# Yersinia pestis rbfA Ribosome-binding factor A

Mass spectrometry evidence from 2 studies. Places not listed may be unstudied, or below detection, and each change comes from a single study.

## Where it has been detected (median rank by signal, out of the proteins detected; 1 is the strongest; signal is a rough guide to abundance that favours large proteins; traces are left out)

flea proventriculus (Yersinia pestis with Xenopsylla cheopis): rank 910 of 1300 (1 study)
cultured cells: rank 1000 of 1600 (1 study)

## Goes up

Yersinia pestis KIM10+ grown in LB broth at 37 °C to mid-exponential phase; hdfR deletion vs wild type, grown at 37 °C: 1.6× (n=5)